GST1, Heme-inducible glutathione S-transferase, Ixodes ricinus

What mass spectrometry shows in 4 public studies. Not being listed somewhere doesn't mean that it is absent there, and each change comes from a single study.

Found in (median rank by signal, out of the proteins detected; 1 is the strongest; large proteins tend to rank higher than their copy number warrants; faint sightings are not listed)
- midgut — rank 120 of 620 (4 studies, 52 to 150)

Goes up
- midgut of Ixodes ricinus nymphs | two days of feeding vs unfed | 4.5x (n=3)
- midgut of Ixodes ricinus nymphs | fully fed vs unfed | 4.6x (n=3)
- midgut of adult female Ixodes ricinus ticks | 3 days of feeding vs unfed | 3x (n=3)
- midgut of adult female Ixodes ricinus ticks | 5 days of feeding vs unfed | 3.6x (n=3)
- midgut of adult female Ixodes ricinus ticks | 11 days after detachment vs unfed | 2x (n=3)
- midgut of Ixodes ricinus nymphs | blood feeding vs serum feeding | 2.1x (n=3)